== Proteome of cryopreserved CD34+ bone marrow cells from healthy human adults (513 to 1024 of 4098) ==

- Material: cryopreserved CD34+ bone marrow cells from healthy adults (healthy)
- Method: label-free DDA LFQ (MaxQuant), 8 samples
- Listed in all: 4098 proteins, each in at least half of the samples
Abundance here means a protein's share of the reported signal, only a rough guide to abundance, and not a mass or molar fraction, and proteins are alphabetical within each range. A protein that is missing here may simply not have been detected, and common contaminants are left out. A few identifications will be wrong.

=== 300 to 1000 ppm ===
symbol,protein name
ANXA7,Annexin A7
CAPNS1,Calpain small subunit 1
DDX21,Nucleolar RNA helicase 2
FEN1,Flap endonuclease 1
FSCN1,Fascin
HNRNPH3,Heterogeneous nuclear ribonucleoprotein H3
INPP4B,Inositol polyphosphate 4-phosphatase type II
LMNA,Prelamin-A/C
LUC7L2,Putative RNA-binding protein Luc7-like 2
PDS5A,Sister chromatid cohesion protein PDS5 homolog A
PF4,Platelet factor 4
PML,Protein PML
PSMA1,Proteasome subunit alpha type-1
PSMA4,Proteasome subunit alpha type-4
PSMA7,Proteasome subunit alpha type-7
PTGES3,Prostaglandin E synthase 3
PTPN6,Tyrosine-protein phosphatase non-receptor type 6
RAB14,Ras-related protein Rab-14
RNASE2,Non-secretory ribonuclease
RPL13A,Large ribosomal subunit protein uL13
SAFB,Scaffold attachment factor B1
SAMHD1,Deoxynucleoside triphosphate triphosphohydrolase SAMHD1
SEPTIN7,Septin-7
SRRT,Serrate RNA effector molecule homolog
TAF15,TATA-binding protein-associated factor 2N

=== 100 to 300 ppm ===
gene name,name
AARS1,"Alanine--tRNA ligase, cytoplasmic"
ABCE1,ATP-binding cassette sub-family E member 1
ABHD10,"Palmitoyl-protein thioesterase ABHD10, mitochondrial"
ABHD14B,Putative protein-lysine deacylase ABHD14B
ACADM,"Medium-chain specific acyl-CoA dehydrogenase, mitochondrial"
ACIN1,Apoptotic chromatin condensation inducer in the nucleus
ACSS1,"Acetyl-coenzyme A synthetase 2-like, mitochondrial"
ACTL6A,Actin-like protein 6A
ACTR1A,Alpha-centractin
ADA,Adenosine deaminase
ADAR,Double-stranded RNA-specific adenosine deaminase
ADSL,Adenylosuccinate lyase
AGPS,"Alkyldihydroxyacetonephosphate synthase, peroxisomal"
AHSA1,Activator of 90 kDa heat shock protein ATPase homolog 1
AIFM1,"Apoptosis-inducing factor 1, mitochondrial"
AK3,"GTP:AMP phosphotransferase AK3, mitochondrial"
AKR1B1,Aldo-keto reductase family 1 member B1
AKR1C3,Aldo-keto reductase family 1 member C3
AKR7A2,Aflatoxin B1 aldehyde reductase member 2
ALDH2,"Aldehyde dehydrogenase, mitochondrial"
ALDH9A1,4-trimethylaminobutyraldehyde dehydrogenase
ALDOC,Fructose-bisphosphate aldolase C
ANKLE2,Ankyrin repeat and LEM domain-containing protein 2
ANP32E,Acidic leucine-rich nuclear phosphoprotein 32 family member E
ANXA11,Annexin A11
AP1B1,AP-1 complex subunit beta-1
AP2A1,AP-2 complex subunit alpha-1
APEH,Acylamino-acid-releasing enzyme
APMAP,Adipocyte plasma membrane-associated protein
ARCN1,Coatomer subunit delta
ARHGAP1,Rho GTPase-activating protein 1
ARHGEF2,Rho guanine nucleotide exchange factor 2
ARL6IP5,PRA1 family protein 3
ARPC3,Actin-related protein 2/3 complex subunit 3
ARPC4,Actin-related protein 2/3 complex subunit 4
ARPC5,Actin-related protein 2/3 complex subunit 5
ATAD3A,ATPase family AAA domain-containing protein 3A
ATL3,Atlastin-3
ATP1A1,Sodium/potassium-transporting ATPase subunit alpha-1
ATP2A2,Sarcoplasmic/endoplasmic reticulum calcium ATPase 2
ATP5MF,"ATP synthase F(0) complex subunit f, mitochondrial"
ATP6V1A,V-type proton ATPase catalytic subunit A
ATP6V1B2,"V-type proton ATPase subunit B, brain isoform"
ATP8B4,Probable phospholipid-transporting ATPase IM
AZU1,Azurocidin
BANF1,Barrier-to-autointegration factor
BCAP31,B-cell receptor-associated protein 31
BCAS2,Pre-mRNA-splicing factor SPF27
BCLAF1,Bcl-2-associated transcription factor 1
BTF3,Transcription factor BTF3
BUB3,Mitotic checkpoint protein BUB3
BZW1,eIF5-mimic protein 2
CA1,Carbonic anhydrase 1
CAPG,Macrophage-capping protein
CAPRIN1,Caprin-1
CAPZA2,F-actin-capping protein subunit alpha-2
CBR1,Carbonyl reductase [NADPH] 1
CBX1,Chromobox protein homolog 1
CCAR1,Cell division cycle and apoptosis regulator protein 1
CD74,HLA class II histocompatibility antigen gamma chain
CD9,CD9 antigen
CDC37,Hsp90 co-chaperone Cdc37
CDC42,Cell division control protein 42 homolog
CDC5L,Cell division cycle 5-like protein
CDK6,Cyclin-dependent kinase 6
CELF2,CUGBP Elav-like family member 2
CHCHD3,MICOS complex subunit MIC19
CLC,Galectin-10
CLPP,"ATP-dependent Clp protease proteolytic subunit, mitochondrial"
CNBP,CCHC-type zinc finger nucleic acid binding protein
CNDP2,Cytosolic non-specific dipeptidase
COPE,Coatomer subunit epsilon
COPG1,Coatomer subunit gamma-1
CORO1C,Coronin-1C
CORO7,Coronin-7
COTL1,Coactosin-like protein
COX5B,"Cytochrome c oxidase subunit 5B, mitochondrial"
COX6B1,Cytochrome c oxidase subunit 6B1
COX6C,Cytochrome c oxidase subunit 6C
COX7A2,"Cytochrome c oxidase subunit 7A2, mitochondrial"
CPNE1,Copine-1
CPNE3,Copine-3
CPSF6,Cleavage and polyadenylation specificity factor subunit 6
CPSF7,Cleavage and polyadenylation specificity factor subunit 7
CSNK2A1/CSNK2A3,Casein kinase II subunit alpha
CTBP1,C-terminal-binding protein 1
CTNNBL1,Beta-catenin-like protein 1
CTSB,Cathepsin B
CTSC,Dipeptidyl peptidase 1
CYB5B,Cytochrome b5 type B
CYC1,"Cytochrome c1, heme protein, mitochondrial"
CYCS,Cytochrome c
CYRIB,CYFIP-related Rac1 interactor B
DAZAP1,DAZ-associated protein 1
DBNL,Drebrin-like protein
DCTN1,Dynactin subunit 1
DCTN2,Dynactin subunit 2
DDX18,ATP-dependent RNA helicase DDX18
DDX39A,ATP-dependent RNA helicase DDX39A
DDX42,ATP-dependent RNA helicase DDX42
DDX6,Probable ATP-dependent RNA helicase DDX6
DECR1,"2,4-dienoyl-CoA reductase [(3E)-enoyl-CoA-producing], mitochondrial"
DLAT,"Dihydrolipoyllysine-residue acetyltransferase component of pyruvate dehydrogenase complex, mitochondrial"
DLST,"Dihydrolipoyllysine-residue succinyltransferase component of 2-oxoglutarate dehydrogenase complex, mitochondrial"
DNAJA1,DnaJ homolog subfamily A member 1
DNAJC13,DnaJ homolog subfamily C member 13
DNAJC7,DnaJ homolog subfamily C member 7
DNAJC8,DnaJ homolog subfamily C member 8
DNAJC9,DnaJ homolog subfamily C member 9
DNM1L,Dynamin-1-like protein
DNM2,Dynamin-2
DNMT1,DNA (cytosine-5)-methyltransferase 1
DPP3,Dipeptidyl peptidase 3
DPYSL2,Dihydropyrimidinase-related protein 2
DUT,"Deoxyuridine 5'-triphosphate nucleotidohydrolase, mitochondrial"
DYNLL2,"Dynein light chain 2, cytoplasmic"
ECSIT,"Evolutionarily conserved signaling intermediate in Toll pathway, mitochondrial"
EHD1,EH domain-containing protein 1
EIF1,Eukaryotic translation initiation factor 1
EIF2S1,Eukaryotic translation initiation factor 2 subunit 1
EIF2S3,Eukaryotic translation initiation factor 2 subunit 3
EIF3D,Eukaryotic translation initiation factor 3 subunit D
EIF3E,Eukaryotic translation initiation factor 3 subunit E
EIF3F,Eukaryotic translation initiation factor 3 subunit F
EIF3G,Eukaryotic translation initiation factor 3 subunit G
EIF3H,Eukaryotic translation initiation factor 3 subunit H
EIF3I,Eukaryotic translation initiation factor 3 subunit I
EIF3K,Eukaryotic translation initiation factor 3 subunit K
EIF3M,Eukaryotic translation initiation factor 3 subunit M
EIF4A2,Eukaryotic initiation factor 4A-II
EIF4B,Eukaryotic translation initiation factor 4B
EIF4G1,Eukaryotic translation initiation factor 4 gamma 1
EIF4H,Eukaryotic translation initiation factor 4H
EIF6,Eukaryotic translation initiation factor 6
EPX,Eosinophil peroxidase
ERLIN1,Erlin-1
ERMP1,Endoplasmic reticulum metallopeptidase 1
ERP44,Endoplasmic reticulum resident protein 44
ESYT2,Extended synaptotagmin-2
ETFB,Electron transfer flavoprotein subunit beta
EWSR1,RNA-binding protein EWS
EZR,Ezrin
F13A1,Coagulation factor XIII A chain
FAH,Fumarylacetoacetase
FAM98B,Protein FAM98B
FARSA,Phenylalanine--tRNA ligase alpha subunit
FARSB,Phenylalanine--tRNA ligase beta subunit
FASN,Fatty acid synthase
FHL1,Four and a half LIM domains protein 1
FKBP1A,Peptidyl-prolyl cis-trans isomerase FKBP1A
FKBP3,Peptidyl-prolyl cis-trans isomerase FKBP3
FLII,Protein flightless-1 homolog
FOXK1,Forkhead box protein K1
FTH1,Ferritin heavy chain
FTL,Ferritin light chain
G3BP1,Ras GTPase-activating protein-binding protein 1
G6PD,Glucose-6-phosphate 1-dehydrogenase
GAR1,H/ACA ribonucleoprotein complex subunit 1
GARS1,Glycine--tRNA ligase
GCN1,Stalled ribosome sensor GCN1
GGH,Gamma-glutamyl hydrolase
GLO1,Lactoylglutathione lyase
GLOD4,Glyoxalase domain-containing protein 4
GMFG,Glia maturation factor gamma
GMPS,GMP synthase [glutamine-hydrolyzing]
GNB1,Guanine nucleotide-binding protein G(I)/G(S)/G(T) subunit beta-1
GNB2,Guanine nucleotide-binding protein G(I)/G(S)/G(T) subunit beta-2
GPD2,"Glycerol-3-phosphate dehydrogenase, mitochondrial"
GRHPR,Glyoxylate reductase/hydroxypyruvate reductase
GRK2,Beta-adrenergic receptor kinase 1
GSR,"Glutathione reductase, mitochondrial"
GSTK1,Glutathione S-transferase kappa 1
GSTO1,Glutathione S-transferase omega-1
GUSB,Beta-glucuronidase
H2AC21,Histone H2A type 2-B
H2AC6/H2AC25/H2AC4,Histone H2A type 1-C
HACD3,Very-long-chain (3R)-3-hydroxyacyl-CoA dehydratase 3
HAT1,Histone acetyltransferase type B catalytic subunit
HCFC1,Host cell factor 1
HCLS1,Hematopoietic lineage cell-specific protein
HDAC1,Histone deacetylase 1
HDLBP,Vigilin
HEXB,Beta-hexosaminidase subunit beta
HLA-DRB1,"HLA class II histocompatibility antigen, DRB1 beta chain"
HMGA1,High mobility group protein HMG-I/HMG-Y
HMGN1,Non-histone chromosomal protein HMG-14
HNRNPH2,Heterogeneous nuclear ribonucleoprotein H2
HP,Haptoglobin
HPRT1,Hypoxanthine-guanine phosphoribosyltransferase
HSD17B12,Very-long-chain 3-oxoacyl-CoA reductase
HSPA6/HSPA7,Heat shock 70 kDa protein 6
HSPB1,Heat shock protein beta-1
HSPH1,Heat shock protein 105 kDa
HUWE1,E3 ubiquitin-protein ligase HUWE1
IDH1,Isocitrate dehydrogenase [NADP] cytoplasmic
IDH3A,"Isocitrate dehydrogenase [NAD] subunit alpha, mitochondrial"
IGHA1,Immunoglobulin heavy constant alpha 1
IGHG1,Immunoglobulin heavy constant gamma 1
IGHM,Immunoglobulin heavy constant mu
IGKC,Immunoglobulin kappa constant
ILK,Scaffold protein ILK
INPP5D,"Phosphatidylinositol 3,4,5-trisphosphate 5-phosphatase 1"
IPO7,Importin-7
IRF2BP2,Interferon regulatory factor 2-binding protein 2
ITGB2,Integrin beta-2
IVD,"Isovaleryl-CoA dehydrogenase, mitochondrial"
KCNAB2,Voltage-gated potassium channel subunit beta-2
KDM1A,Lysine-specific histone demethylase 1A
KIT,Mast/stem cell growth factor receptor Kit
KPNA4,Importin subunit alpha-3
KTN1,Kinectin
LAMP1,Lysosome-associated membrane glycoprotein 1
LAMP2,Lysosome-associated membrane glycoprotein 2
LAP3,Cytosol aminopeptidase
LGALS1,Galectin-1
LIMS1,LIM and senescent cell antigen-like-containing domain protein 1
LMAN1,Protein ERGIC-53
LMAN2,Vesicular integral-membrane protein VIP36
LRRC47,Leucine-rich repeat-containing protein 47
LRRC59,Leucine-rich repeat-containing protein 59
LSP1,Lymphocyte-specific protein 1
MACF1,"Microtubule-actin cross-linking factor 1, isoforms 1/2/3/4/5"
MAGEE1,Melanoma-associated antigen E1
MAGOHB,Protein mago nashi homolog 2
MANF,Mesencephalic astrocyte-derived neurotrophic factor
MAPK1,Mitogen-activated protein kinase 1
MAPK14,Mitogen-activated protein kinase 14
MAPRE1,Microtubule-associated protein RP/EB family member 1
MARS1,"Methionine--tRNA ligase, cytoplasmic"
MAT2A,S-adenosylmethionine synthase isoform type-2
MAT2B,Methionine adenosyltransferase 2 subunit beta
MCCC2,"Methylcrotonoyl-CoA carboxylase beta chain, mitochondrial"
ME2,"NAD-dependent malic enzyme, mitochondrial"
MLEC,Malectin
MMRN1,Multimerin-1
MNDA,Myeloid cell nuclear differentiation antigen
MOGS,Mannosyl-oligosaccharide glucosidase
MRE11,Double-strand break repair protein MRE11
MSH2,DNA mismatch repair protein Msh2
MSH3,DNA mismatch repair protein Msh3
MSH6,DNA mismatch repair protein Msh6
MTA2,Metastasis-associated protein MTA2
MTCH2,Mitochondrial carrier homolog 2
MTDH,Protein LYRIC
MTREX,Exosome RNA helicase MTR4
MVB12A,Multivesicular body subunit 12A
MYBBP1A,Myb-binding protein 1A
MYO1G,Unconventional myosin-Ig
NAA15,"N-alpha-acetyltransferase 15, NatA auxiliary subunit"
NACA,"Nascent polypeptide-associated complex subunit alpha, muscle-specific form"
NAMPT,Nicotinamide phosphoribosyltransferase
NAP1L4,Nucleosome assembly protein 1-like 4
NAPA,Alpha-soluble NSF attachment protein
NAPRT,Nicotinate phosphoribosyltransferase
NARS1,"Asparagine--tRNA ligase, cytoplasmic"
NAT10,RNA cytidine acetyltransferase
NCBP1,Nuclear cap-binding protein subunit 1
NDUFA9,"NADH dehydrogenase [ubiquinone] 1 alpha subcomplex subunit 9, mitochondrial"
NDUFS3,"NADH dehydrogenase [ubiquinone] iron-sulfur protein 3, mitochondrial"
NDUFV1,"NADH dehydrogenase [ubiquinone] flavoprotein 1, mitochondrial"
NHP2,H/ACA ribonucleoprotein complex subunit 2
NIPSNAP1,Protein NipSnap homolog 1
NIPSNAP3A,Protein NipSnap homolog 3A
NLN,"Neurolysin, mitochondrial"
NOLC1,Nucleolar and coiled-body phosphoprotein 1
NPEPPS,Puromycin-sensitive aminopeptidase
NRDC,Nardilysin
NSF,Vesicle-fusing ATPase
NUCB2,Nucleobindin-2
NUDC,Nuclear migration protein nudC
NUDT21,Cleavage and polyadenylation specificity factor subunit 5
NUP133,Nuclear pore complex protein Nup133
NUP155,Nuclear pore complex protein Nup155
NUP160,Nuclear pore complex protein Nup160
NUP93,Nuclear pore complex protein Nup93
NUTF2,Nuclear transport factor 2
OLA1,Obg-like ATPase 1
OPA1,"Dynamin-like GTPase OPA1, mitochondrial"
OTUB1,Ubiquitin thioesterase OTUB1
OXCT1,"Succinyl-CoA:3-ketoacid coenzyme A transferase 1, mitochondrial"
PABPN1/BCL2L2,Polyadenylate-binding protein 2
PAFAH1B2,Platelet-activating factor acetylhydrolase IB subunit alpha2
PAK2,Serine/threonine-protein kinase PAK 2
PAPSS1,Bifunctional 3'-phosphoadenosine 5'-phosphosulfate synthase 1
PCMT1,Protein-L-isoaspartate(D-aspartate) O-methyltransferase
PDCD6,Programmed cell death protein 6
PDHB,"Pyruvate dehydrogenase E1 component subunit beta, mitochondrial"
PDLIM1,PDZ and LIM domain protein 1
PDS5B,Sister chromatid cohesion protein PDS5 homolog B
PECAM1,Platelet endothelial cell adhesion molecule
PFAS,Phosphoribosylformylglycinamidine synthase
PFKP,"ATP-dependent 6-phosphofructokinase, platelet type"
PGLS,6-phosphogluconolactonase
PGM1,Phosphoglucomutase-1
PGM2,Phosphopentomutase
PLRG1,Pleiotropic regulator 1
PNP,Purine nucleoside phosphorylase
POLR2B,DNA-directed RNA polymerase II subunit RPB2
PPM1G,Protein phosphatase 1G
PPP2CA,Serine/threonine-protein phosphatase 2A catalytic subunit alpha isoform
PPT1,Palmitoyl-protein thioesterase 1
PRCP,Lysosomal Pro-X carboxypeptidase
PRDX4,Peroxiredoxin-4
PREP,Prolyl endopeptidase
PRKACB,cAMP-dependent protein kinase catalytic subunit beta
PRKAR1A,cAMP-dependent protein kinase type I-alpha regulatory subunit
PRPF6,Pre-mRNA-processing factor 6
PRPS1,Ribose-phosphate pyrophosphokinase 1
PRRC2A,Protein PRRC2A
PSMA2,Proteasome subunit alpha type-2
PSMA3,Proteasome subunit alpha type-3
PSMA5,Proteasome subunit alpha type-5
PSMA6,Proteasome subunit alpha type-6
PSMB1,Proteasome subunit beta type-1
PSMB2,Proteasome subunit beta type-2
PSMB8,Proteasome subunit beta type-8
PSMB9,Proteasome subunit beta type-9
PSMC1,26S proteasome regulatory subunit 4
PSMC2,26S proteasome regulatory subunit 7
PSMC3,26S proteasome regulatory subunit 6A
PSMC4,26S proteasome regulatory subunit 6B
PSMC5,26S proteasome regulatory subunit 8
PSMC6,26S proteasome regulatory subunit 10B
PSMD1,26S proteasome non-ATPase regulatory subunit 1
PSMD11,26S proteasome non-ATPase regulatory subunit 11
PSMD12,26S proteasome non-ATPase regulatory subunit 12
PSMD13,26S proteasome non-ATPase regulatory subunit 13
PSMD3,26S proteasome non-ATPase regulatory subunit 3
PSMD6,26S proteasome non-ATPase regulatory subunit 6
PSPC1,Paraspeckle component 1
PTPRC,Receptor-type tyrosine-protein phosphatase C
PYCARD,Apoptosis-associated speck-like protein containing a CARD
QARS1,Glutamine--tRNA ligase
RAB10,Ras-related protein Rab-10
RAB1B/RAB1C,Ras-related protein Rab-1B
RAB2A,Ras-related protein Rab-2A
RAB5C,Ras-related protein Rab-5C
RAB6A,Ras-related protein Rab-6A
RAD21,Double-strand-break repair protein rad21 homolog
RAD23B,UV excision repair protein RAD23 homolog B
RAD50,DNA repair protein RAD50
RANBP2,E3 SUMO-protein ligase RanBP2
RANGAP1,Ran GTPase-activating protein 1
RAP1GDS1,Rap1 GTPase-GDP dissociation stimulator 1
RARS1,"Arginine--tRNA ligase, cytoplasmic"
RAVER1,Ribonucleoprotein PTB-binding 1
RBM25,RNA-binding protein 25
RBM3,RNA-binding protein 3
RBM39,RNA-binding protein 39
RBM8A,RNA-binding protein 8A
RCC1,Regulator of chromosome condensation
RECQL,ATP-dependent DNA helicase Q1
RNASE3,Eosinophil cationic protein
RPA2,Replication protein A 32 kDa subunit
RPA3,Replication protein A 14 kDa subunit
RPL13,Large ribosomal subunit protein eL13
RPL14,Large ribosomal subunit protein eL14
RPL15,Large ribosomal subunit protein eL15
RPL18,Large ribosomal subunit protein eL18
RPL19,Large ribosomal subunit protein eL19
RPL24,Large ribosomal subunit protein eL24
RPL28,Large ribosomal subunit protein eL28
RPL31,Large ribosomal subunit protein eL31
RPL35A,Large ribosomal subunit protein eL33
RPL36,Large ribosomal subunit protein eL36
RPL36A,Large ribosomal subunit protein eL42
RPL37A,Large ribosomal subunit protein eL43
RPL6,Large ribosomal subunit protein eL6
RPS15,Small ribosomal subunit protein uS19
RPS21,Small ribosomal subunit protein eS21
RPS24,Small ribosomal subunit protein eS24
RPS26/RPS26P11,Small ribosomal subunit protein eS26
RPS27,Small ribosomal subunit protein eS27
RPS28,Small ribosomal subunit protein eS28
RSL1D1,Ribosomal L1 domain-containing protein 1
RTN4,Reticulon-4
RTRAF,"RNA transcription, translation and transport factor protein"
S100A11,Protein S100-A11
S100A6,Protein S100-A6
S100A8,Protein S100-A8
S100A9,Protein S100-A9
SAE1,SUMO-activating enzyme subunit 1
SARNP,SAP domain-containing ribonucleoprotein
SARS1,"Serine--tRNA ligase, cytoplasmic"
SART3,"Spliceosome associated factor 3, U4/U6 recycling protein"
SCP2,Sterol carrier protein 2
SDHB,"Succinate dehydrogenase [ubiquinone] iron-sulfur subunit, mitochondrial"
SEC13,Protein SEC13 homolog
SEC22B,Vesicle-trafficking protein SEC22b
SEC31A,Protein transport protein Sec31A
SEC61A1,Protein transport protein Sec61 subunit alpha isoform 1
SEPTIN11,Septin-11
SEPTIN6,Septin-6
SEPTIN9,Septin-9
SERPINA1,Alpha-1-antitrypsin
SERPINB6,Serpin B6
SERPINB9,Serpin B9
SF1,Splicing factor 1
SH3BGRL,Adapter SH3BGRL
SH3BGRL3,SH3 domain-binding glutamic acid-rich-like protein 3
SLC25A11,Mitochondrial 2-oxoglutarate/malate carrier protein
SMARCA2,SWI/SNF-related matrix-associated actin-dependent regulator of chromatin subfamily A member 2
SMARCC1,SWI/SNF complex subunit SMARCC1
SMARCD2,SWI/SNF-related matrix-associated actin-dependent regulator of chromatin subfamily D member 2
SMARCE1,SWI/SNF-related matrix-associated actin-dependent regulator of chromatin subfamily E member 1
SMCHD1,Structural maintenance of chromosomes flexible hinge domain-containing protein 1
SMU1,WD40 repeat-containing protein SMU1
SNRNP70,U1 small nuclear ribonucleoprotein 70 kDa
SNRPA,U1 small nuclear ribonucleoprotein A
SNRPA1,U2 small nuclear ribonucleoprotein A'
SNRPB/SNRPN,Small nuclear ribonucleoprotein-associated proteins B and B'
SNRPE,Small nuclear ribonucleoprotein E
SNU13,NHP2-like protein 1
SNW1,SNW domain-containing protein 1
SNX5,Sorting nexin-5
SORD,Sorbitol dehydrogenase
SP140L,Nuclear body protein SP140-like protein
SRI,Sorcin
SRP68,Signal recognition particle subunit SRP68
SRP72,Signal recognition particle subunit SRP72
SRP9,Signal recognition particle 9 kDa protein
SRPRB,Signal recognition particle receptor subunit beta
SRRM2,Serine/arginine repetitive matrix protein 2
SRSF5,Serine/arginine-rich splicing factor 5
SRSF6,Serine/arginine-rich splicing factor 6
SRSF9,Serine/arginine-rich splicing factor 9
SSBP1,"Single-stranded DNA-binding protein, mitochondrial"
SSR1,Translocon-associated protein subunit alpha
SSR4,Translocon-associated protein subunit delta
STAG2,Cohesin subunit SA-2
STAT3,Signal transducer and activator of transcription 3
STAT5A,Signal transducer and activator of transcription 5A
STOML2,"Stomatin-like protein 2, mitochondrial"
STRAP,Serine-threonine kinase receptor-associated protein
STT3A,Dolichyl-diphosphooligosaccharide--protein glycosyltransferase subunit STT3A
STXBP2,Syntaxin-binding protein 2
SUMO2,Small ubiquitin-related modifier 2
SYK,Tyrosine-protein kinase SYK
TARS1,"Threonine--tRNA ligase 1, cytoplasmic"
TBXAS1,Thromboxane-A synthase
TECR,Very-long-chain enoyl-CoA reductase
TFAM,"Transcription factor A, mitochondrial"
THRAP3,Thyroid hormone receptor-associated protein 3
TMED10,Transmembrane emp24 domain-containing protein 10
TMEM43,Transmembrane protein 43
TMX1,Thioredoxin-related transmembrane protein 1
TNPO1,Transportin-1
TOMM70,Mitochondrial import receptor subunit TOM70
TOR1AIP1,Torsin-1A-interacting protein 1
TPD52L2,Tumor protein D54
TPP1,Tripeptidyl-peptidase 1
TPP2,Tripeptidyl-peptidase 2
TPT1,Translationally-controlled tumor protein
TRAP1,"Heat shock protein 75 kDa, mitochondrial"
TRIM25,E3 ubiquitin/ISG15 ligase TRIM25
TSN,Translin
TTLL12,Tubulin--tyrosine ligase-like protein 12
TUBA1C,Tubulin alpha-1C chain
TUBB1,Tubulin beta-1 chain
TWF2,Twinfilin-2
TXNL1,Thioredoxin-like protein 1
TXNRD1,"Thioredoxin reductase 1, cytoplasmic"
U2SURP,U2 snRNP-associated SURP motif-containing protein
UBA2,SUMO-activating enzyme subunit 2
UBE2I,SUMO-conjugating enzyme UBC9
UBE2L3,Ubiquitin-conjugating enzyme E2 L3
UBE2N,Ubiquitin-conjugating enzyme E2 N
UBTF,Nucleolar transcription factor 1
UGP2,UTP--glucose-1-phosphate uridylyltransferase
UNC13D,Protein unc-13 homolog D
UPF1,Regulator of nonsense transcripts 1
UQCRB,Cytochrome b-c1 complex subunit 7
UQCRFS1/UQCRFS1P1,"Cytochrome b-c1 complex subunit Rieske, mitochondrial"
UROD,Uroporphyrinogen decarboxylase
USO1,General vesicular transport factor p115
USP14,Ubiquitin carboxyl-terminal hydrolase 14
USP7,Ubiquitin carboxyl-terminal hydrolase 7
VAMP8,Vesicle-associated membrane protein 8
VAPA,Vesicle-associated membrane protein-associated protein A
VASP,Vasodilator-stimulated phosphoprotein
VAT1,Synaptic vesicle membrane protein VAT-1 homolog
VPS16,Vacuolar protein sorting-associated protein 16 homolog
WARS1,"Tryptophan--tRNA ligase, cytoplasmic"
XRN2,5'-3' exoribonuclease 2
YARS1,"Tyrosine--tRNA ligase, cytoplasmic"
YWHAH,14-3-3 protein eta
ZYX,Zyxin